## Cell-surface glycoproteins of primary human B cells two days after Epstein-Barr virus infection (rows 1–206 of 413)

Primary B cells from human blood were infected with the B95-8 strain of Epstein-Barr virus. Two days later, infected cells were sorted by surface CD23, a marker induced by the viral protein EBNA2. Their sialylated plasma membrane glycoproteins were biotin-labelled, captured and quantified with isobaric tags. Epstein-Barr virus enters B cells through complement receptor 2 (CD21) and drives them toward proliferating lymphoblasts.

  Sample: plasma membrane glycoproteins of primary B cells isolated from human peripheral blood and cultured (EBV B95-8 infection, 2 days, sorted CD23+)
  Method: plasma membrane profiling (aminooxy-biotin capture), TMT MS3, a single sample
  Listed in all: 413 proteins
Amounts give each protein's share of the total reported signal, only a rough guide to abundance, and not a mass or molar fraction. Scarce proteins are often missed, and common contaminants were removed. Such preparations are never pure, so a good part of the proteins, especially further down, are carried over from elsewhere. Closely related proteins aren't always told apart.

| Gene | Protein | Amount (ppm) | Usual location |
| --- | --- | --- | --- |
| PTPRC | Receptor-type tyrosine-protein phosphatase C | 87000 | cell membrane and membrane raft |
| CR2 | Complement receptor type 2 | 34000 | cell membrane |
| CD22 | B-cell receptor CD22 | 32000 | cell membrane |
| LY75 | Lymphocyte antigen 75 | 29000 | membrane |
| CD55 | Complement decay-accelerating factor | 23000 | cell membrane and secreted |
| HLA-A | HLA class I histocompatibility antigen, A alpha chain | 22000 | cell membrane and endoplasmic reticulum |
| CD44 | CD44 antigen | 19000 | cell membrane and cell projection |
| CR1 | Complement receptor type 1 | 18000 | membrane |
| SLC44A2 | Choline transporter-like protein 2 | 18000 | cell membrane and mitochondrion |
| SLC12A6 | Solute carrier family 12 member 6 | 16000 | cell membrane and basolateral cell membrane |
| TFRC | Transferrin receptor protein 1 | 14000 | cell membrane and melanosome |
| HLA-DRB1 | HLA class II histocompatibility antigen, DRB1 beta chain | 11000 | cell membrane and endoplasmic reticulum |
| ITGAL | Integrin alpha-L | 11000 | cell membrane |
| CD37 | Leukocyte antigen CD37 | 10000 | cell membrane |
| ICAM3 | Intercellular adhesion molecule 3 | 10000 | membrane |
| ITGB2 | Integrin beta-2 | 10000 | cell membrane and membrane raft |
| ITGB1 | Integrin beta-1 | 9700 | cell membrane and cell projection |
| CD19 | B-lymphocyte antigen CD19 | 9000 | cell membrane and membrane raft |
| CYBB | NADPH oxidase 2 | 8900 | cell membrane |
| FCER2 | Low affinity immunoglobulin epsilon Fc receptor | 8600 | cell membrane and secreted |
| CEMIP2 | Cell surface hyaluronidase CEMIP2 | 8400 | cell membrane |
| GNAI2 | Guanine nucleotide-binding protein G(i) subunit alpha-2 | 8300 | cytoplasm and cytoskeleton |
| CD180 | CD180 antigen | 8200 | cell membrane |
| HLA-C | HLA class I histocompatibility antigen, C alpha chain | 8100 | cell membrane and endoplasmic reticulum |
| ITGA4 | Integrin alpha-4 | 7300 | membrane |
| CD48 | CD48 antigen | 7100 | cell membrane and membrane raft |
| SLC3A2 | Amino acid transporter heavy chain SLC3A2 | 7000 | apical cell membrane and cell membrane |
| SLC12A2 | Solute carrier family 12 member 2 | 6900 | basolateral cell membrane |
| LILRB1 | Leukocyte immunoglobulin-like receptor subfamily B member 1 | 6700 | cell membrane and secreted |
| RFTN1 | Raftlin | 6600 | cell membrane and cytoplasm |
| HLA-DPB1 | HLA class II histocompatibility antigen, DP beta 1 chain | 6300 | cell membrane and endoplasmic reticulum |
| CD46 | Membrane cofactor protein | 6200 | cytoplasmic vesicle and secretory vesicle |
| ST6GAL1 | Beta-galactoside alpha-2,6-sialyltransferase 1 | 6200 | Golgi and secreted |
| GPR183 | G-protein coupled receptor 183 | 6200 | cell membrane |
| RAC1 | Ras-related C3 botulinum toxin substrate 1 | 5900 | cell membrane and melanosome |
| ECE1 | Endothelin-converting enzyme 1 | 5800 | cell membrane |
| PECAM1 | Platelet endothelial cell adhesion molecule | 5500 | cell membrane and membrane raft |
| ENTPD1 | Ectonucleoside triphosphate diphosphohydrolase 1 | 5500 | membrane and caveola |
| GAPDH | Glyceraldehyde-3-phosphate dehydrogenase | 5400 | cytoplasm and cytosol |
| ICAM2 | Intercellular adhesion molecule 2 | 5300 | membrane and cell projection |
| CD40 | Tumor necrosis factor receptor superfamily member 5 | 5300 | cell membrane and secreted |
| MYO1G | Unconventional myosin-Ig | 5300 | cell membrane and cell projection |
| SLC4A7 | Sodium bicarbonate cotransporter 3 | 5300 | basolateral cell membrane and apical cell membrane |
| HLA-DQA1 | HLA class II histocompatibility antigen, DQ alpha 1 chain | 5300 | cell membrane and endoplasmic reticulum |
| SELL | L-selectin | 5200 | cell membrane |
| CD53 | Leukocyte surface antigen CD53 | 5200 | cell membrane and cell junction |
| CCR6 | C-C chemokine receptor type 6 | 5100 | cell membrane and cell surface |
| EEF1A2 | Elongation factor 1-alpha 2 | 5100 | endoplasmic reticulum |
| ABCC1 | Multidrug resistance-associated protein 1 | 4700 | cell membrane and basolateral cell membrane |
| CXCR5 | C-X-C chemokine receptor type 5 | 4700 | cell membrane |
| HSPA5 | Endoplasmic reticulum chaperone BiP | 4600 | endoplasmic reticulum and melanosome |
| HLA-B | HLA class I histocompatibility antigen, B alpha chain | 4600 | cell membrane and endoplasmic reticulum |
| SEMA4D | Semaphorin-4D | 4600 | cell membrane |
| ACACA | Acetyl-CoA carboxylase 1 | 4500 | cytoplasm and cytosol |
| ATP1B3 | Sodium/potassium-transporting ATPase subunit beta-3 | 4400 | apical cell membrane and basolateral cell membrane |
| ICAM1 | Intercellular adhesion molecule 1 | 4200 | membrane |
| HSPA8 | Heat shock cognate 71 kDa protein | 4200 | cytoplasm and melanosome |
| NPTN | Neuroplastin | 4100 | cell membrane and postsynaptic density |
| JAK1 | Tyrosine-protein kinase JAK1 | 3800 | endomembrane system |
| SLAMF6 | SLAM family member 6 | 3800 | cell membrane |
| SLAMF1 | Signaling lymphocytic activation molecule | 3700 | cell membrane and secreted |
| BSG | Basigin | 3600 | melanosome and cell membrane |
| FLNA | Filamin-A | 3600 | cytoplasm and cell cortex |
| SLC1A5 | Neutral amino acid transporter B(0) | 3600 | cell membrane and melanosome |
| CD47 | Leukocyte surface antigen CD47 | 3600 | cell membrane |
| ITGB7 | Integrin beta-7 | 3600 | cell membrane |
| LNPEP | Leucyl-cystinyl aminopeptidase | 3500 | cell membrane and secreted |
| ABCB1 | ATP-dependent translocase ABCB1 | 3400 | cell membrane and apical cell membrane |
| CD74 | HLA class II histocompatibility antigen gamma chain | 3400 | cell membrane and endoplasmic reticulum |
| IGHD | Immunoglobulin heavy constant delta | 3300 | secreted and cell membrane |
| ADGRE5 | Adhesion G protein-coupled receptor E5 | 3300 | cell membrane and secreted |
| ANXA2 | Annexin A2 | 3300 | secreted and extracellular space |
| LYN | Tyrosine-protein kinase Lyn | 3200 | cell membrane and nucleus |
| HLA-DQB1 | HLA class II histocompatibility antigen, DQ beta 1 chain | 3200 | cell membrane and endoplasmic reticulum |
| CD5 | T-cell surface glycoprotein CD5 | 3100 | cell membrane |
| TRPV2 | Transient receptor potential cation channel subfamily V member 2 | 3100 | cell membrane and cytoplasm |
| HLA-DRA | HLA class II histocompatibility antigen, DR alpha chain | 3100 | cell membrane and endoplasmic reticulum |
| SLC7A1 | High affinity cationic amino acid transporter 1 | 3000 | cell membrane |
| SIT1 | Signaling threshold-regulating transmembrane adapter 1 | 3000 | cell membrane |
| SLC25A6 | ADP/ATP translocase 3 | 2900 | mitochondrion and membrane |
| CD1C | T-cell surface glycoprotein CD1c | 2900 | cell membrane and endosome membrane |
| CPM | Carboxypeptidase M | 2800 | cell membrane |
| PRKCB | Protein kinase C beta type | 2800 | cytoplasm and nucleus |
| CD38 | ADP-ribosyl cyclase/cyclic ADP-ribose hydrolase 1 | 2700 | cell surface and membrane |
| IGF2R | Cation-independent mannose-6-phosphate receptor | 2700 | Golgi and endosome membrane |
| ALCAM | CD166 antigen | 2700 | cell membrane and cell projection |
| SLC7A5 | Large neutral amino acids transporter small subunit 1 | 2700 | apical cell membrane and cell membrane |
| ANO6 | Anoctamin-6 | 2700 | cell membrane |
| UBC | Polyubiquitin-C | 2600 | cytoplasm and nucleus |
| EMB | Embigin | 2600 | cell membrane and synapse |
| P4HB | Protein disulfide-isomerase | 2600 | endoplasmic reticulum and melanosome |
| H2BC18 | Histone H2B type 2-F | 2600 | nucleus and chromosome |
| SLC2A3 | Solute carrier family 2, facilitated glucose transporter member 3 | 2500 | cell membrane and perikaryon |
| CD79B | B-cell antigen receptor complex-associated protein beta chain | 2500 | cell membrane |
| IFNGR1 | Interferon gamma receptor 1 | 2300 | cell membrane |
| TNFRSF13C | Tumor necrosis factor receptor superfamily member 13C | 2300 | membrane |
| MARCKSL1 | MARCKS-related protein | 2300 | cytoplasm and cytoskeleton |
| PLXNB2 | Plexin-B2 | 2300 | cell membrane |
| IGSF8 | Immunoglobulin superfamily member 8 | 2300 | cell membrane |
| C4A | Complement C4-A | 2300 | secreted and synapse |
| SLC1A4 | Neutral amino acid transporter A | 2200 | membrane and melanosome |
| TMEM30A | Cell cycle control protein 50A | 2200 | membrane and cell membrane |
| HSPD1 | 60 kDa heat shock protein, mitochondrial | 2100 | mitochondrion |
| SIRPA | Tyrosine-protein phosphatase non-receptor type substrate 1 | 2100 | membrane |
| SLC4A2 | Anion exchange protein 2 | 2100 | apical cell membrane and basolateral cell membrane |
| PTPRCAP | Protein tyrosine phosphatase receptor type C-associated protein | 2100 | membrane |
| SLC2A1 | Solute carrier family 2, facilitated glucose transporter member 1 | 2000 | cell membrane and melanosome |
| HSP90B1 | Endoplasmin | 2000 | endoplasmic reticulum and sarcoplasmic reticulum lumen |
| EVI2B | Protein EVI2B | 1900 | membrane |
| VIM | Vimentin | 1900 | cytoplasm and cytoskeleton |
| BRD9 | Bromodomain-containing protein 9 | 1900 | nucleus |
| PTPRA | Receptor-type tyrosine-protein phosphatase alpha | 1900 | cell membrane and cell junction |
| TLN1 | Talin-1 | 1900 | cell projection and ruffle membrane |
| YWHAE | 14-3-3 protein epsilon | 1900 | nucleus and cytoplasm |
| NT5E | 5'-nucleotidase | 1900 | cell membrane |
| SLC2A5 | Solute carrier family 2, facilitated glucose transporter member 5 | 1800 | apical cell membrane and cell membrane |
| SRSF3 | Serine/arginine-rich splicing factor 3 | 1800 | nucleus and cytoplasm |
| RHOG | Rho-related GTP-binding protein RhoG | 1700 | cell membrane |
| RAP1A | Ras-related protein Rap-1A | 1700 | cell membrane and cytoplasm |
| PKM | Pyruvate kinase PKM | 1700 | cytoplasm and nucleus |
| PC | Pyruvate carboxylase, mitochondrial | 1700 | mitochondrion |
| ADAM17 | Disintegrin and metalloproteinase domain-containing protein 17 | 1600 | cell membrane |
| LDLR | Low-density lipoprotein receptor | 1600 | cell membrane and membrane |
| CD59 | CD59 glycoprotein | 1600 | cell membrane and secreted |
| GNA13 | Guanine nucleotide-binding protein subunit alpha-13 | 1500 | cell membrane and melanosome |
| ENO1 | Alpha-enolase | 1500 | cytoplasm and cell membrane |
| GNAI3 | Guanine nucleotide-binding protein G(i) subunit alpha-3 | 1500 | cytoplasm and cell membrane |
| CD83 | CD83 antigen | 1500 | membrane |
| ATP1A1 | Sodium/potassium-transporting ATPase subunit alpha-1 | 1500 | cell membrane and basolateral cell membrane |
| TMOD2 | Tropomodulin-2 | 1400 | cytoplasm and cytoskeleton |
| STK10 | Serine/threonine-protein kinase 10 | 1400 | cell membrane |
| CD79A | B-cell antigen receptor complex-associated protein alpha chain | 1400 | cell membrane |
| SLC25A3 | Solute carrier family 25 member 3 | 1400 | mitochondrion |
| ITGAM | Integrin alpha-M | 1400 | cell membrane and membrane raft |
| LY9 | T-lymphocyte surface antigen Ly-9 | 1400 | membrane and cell membrane |
| BST2 | Bone marrow stromal antigen 2 | 1400 | Golgi and cell membrane |
| H3C1 | Histone H3.1 | 1400 | nucleus and chromosome |
| TPI1 | Triosephosphate isomerase | 1300 | cytoplasm |
| SLC39A14 | Metal cation symporter ZIP14 | 1300 | cell membrane and apical cell membrane |
| PLXNC1 | Plexin-C1 | 1300 | membrane |
| CD63 | CD63 antigen | 1300 | cell membrane and lysosome |
| PPIA | Peptidyl-prolyl cis-trans isomerase A | 1300 | cytoplasm and secreted |
| M6PR | Cation-dependent mannose-6-phosphate receptor | 1300 | lysosome |
| EEF2 | Elongation factor 2 | 1300 | cytoplasm and nucleus |
| TLN2 | Talin-2 | 1300 | cytoplasm and cell junction |
| SLC9A1 | Sodium/hydrogen exchanger 1 | 1300 | cell membrane and basolateral cell membrane |
| PRDX1 | Peroxiredoxin-1 | 1300 | cytoplasm and melanosome |
| FAS | Tumor necrosis factor receptor superfamily member 6 | 1300 | cell membrane and membrane raft |
| RBM39 | RNA-binding protein 39 | 1300 | nucleus |
| NPM1 | Nucleophosmin | 1200 | nucleus and nucleolus |
| CD300A | CMRF35-like molecule 8 | 1200 | cell membrane |
| SCARB1 | Scavenger receptor class B member 1 | 1200 | cell membrane and membrane |
| SEMA7A | Semaphorin-7A | 1200 | cell membrane |
| CFL1 | Cofilin-1 | 1200 | nucleus and cytoplasm |
| LCK | Tyrosine-protein kinase Lck | 1200 | cell membrane and cytoplasm |
| PTPRJ | Receptor-type tyrosine-protein phosphatase eta | 1200 | cell membrane and cell projection |
| CXCR4 | C-X-C chemokine receptor type 4 | 1200 | cell membrane and cell junction |
| CALR | Calreticulin | 1200 | endoplasmic reticulum and cytoplasm |
| MYH9 | Myosin-9 | 1100 | cytoplasm and cytoskeleton |
| CD86 | T-lymphocyte activation antigen CD86 | 1100 | cell membrane |
| CD151 | CD151 antigen | 1100 | cell membrane |
| SLC43A3 | Equilibrative nucleobase transporter 1 | 1100 | basolateral cell membrane |
| ALDOA | Fructose-bisphosphate aldolase A | 1100 | cytoplasm and myofibril |
| MS4A1 | B-lymphocyte antigen CD20 | 1100 | cell membrane |
| ABCC4 | ATP-binding cassette sub-family C member 4 | 1100 | basolateral cell membrane and apical cell membrane |
| TPM2 | Tropomyosin beta chain | 1100 | cytoplasm and cytoskeleton |
| ST14 | Suppressor of tumorigenicity 14 protein | 1100 | membrane |
| BTN3A3 | Butyrophilin subfamily 3 member A3 | 1100 | cell membrane |
| MARCKS | Myristoylated alanine-rich C-kinase substrate | 1100 | cell membrane and cytoplasm |
| ARGLU1 | Arginine and glutamate-rich protein 1 | 1100 | nucleus and chromosome |
| ARHGAP45 | Rho GTPase-activating protein 45 | 1100 | cytoplasm and cell projection |
| CD6 | T-cell differentiation antigen CD6 | 1000 | cell membrane and secreted |
| H4C1 | Histone H4 | 1000 | nucleus and chromosome |
| PLXNA1 | Plexin-A1 | 1000 | cell membrane |
| FN1 | Fibronectin | 1000 | secreted and extracellular space |
| IL10RB | Interleukin-10 receptor subunit beta | 1000 | membrane |
| CD84 | SLAM family member 5 | 1000 | cell membrane |
| CD58 | Lymphocyte function-associated antigen 3 | 980 | cell membrane |
| GNB4 | Guanine nucleotide-binding protein subunit beta-4 | 970 |  |
| CORO1A | Coronin-1A | 960 | cytoplasm and cytoskeleton |
| F11R | Junctional adhesion molecule A | 950 | cell junction and tight junction |
| AHNAK | Neuroblast differentiation-associated protein AHNAK | 950 | nucleus |
| RPS3 | Small ribosomal subunit protein uS3 | 940 | cytoplasm and nucleus |
| SLC38A5 | Sodium-coupled neutral amino acid transporter 5 | 920 | cell membrane |
| S1PR4 | Sphingosine 1-phosphate receptor 4 | 910 | cell membrane |
| CD82 | CD82 antigen | 900 | cell membrane and cytoplasmic vesicle |
| LMNA | Prelamin-A/C | 890 | nucleus and nucleoplasm |
| SLC38A1 | Sodium-coupled neutral amino acid symporter 1 | 880 | cell membrane |
| LCP1 | Plastin-2 | 870 | cytoplasm and cytoskeleton |
| YWHAZ | 14-3-3 protein zeta/delta | 870 | cytoplasm and melanosome |
| SLC12A7 | Solute carrier family 12 member 7 | 840 | cell membrane |
| TMC8 | Transmembrane channel-like protein 8 | 840 | endoplasmic reticulum and Golgi |
| HSP90AA1 | Heat shock protein HSP 90-alpha | 840 | nucleus and cytoplasm |
| CALU | Calumenin | 830 | endoplasmic reticulum and Golgi |
| STXBP3 | Syntaxin-binding protein 3 | 820 | cytoplasm and cytosol |
| TMC6 | Transmembrane channel-like protein 6 | 820 | endoplasmic reticulum and Golgi |
| ESAM | Endothelial cell-selective adhesion molecule | 800 | cell junction and adherens junction |
| PCBP2 | Poly(rC)-binding protein 2 | 790 | nucleus and cytoplasm |
| HSP90AB1 | Heat shock protein HSP 90-beta | 780 | cytoplasm and melanosome |
| SLK | STE20-like serine/threonine-protein kinase | 780 | cytoplasm |
| PLS3 | Plastin-3 | 760 | cytoplasm |
| VDAC2 | Non-selective voltage-gated ion channel VDAC2 | 750 | mitochondrion and membrane |
| HLA-DMB | HLA class II histocompatibility antigen, DM beta chain | 740 | late endosome membrane and lysosome |
| RAN | GTP-binding nuclear protein Ran | 710 | nucleus and cytoplasm |
| HLA-E | HLA class I histocompatibility antigen, alpha chain E | 710 | cell membrane and Golgi |
| CHL1 | Neural cell adhesion molecule L1-like protein | 710 | cell membrane and secreted |

Leukocyte and B-cell receptors dominate, including CD45, CD21 (CR2, the viral entry receptor), CD22, HLA class I and II, and integrins. CD23 (FCER2) is present, as expected since infected cells were sorted on it, and the transferrin receptor, the amino acid transporter heavy chain SLC3A2 and CD40 are among the detected surface proteins. Values are each protein's share of the total signal in the sample, not absolute amounts.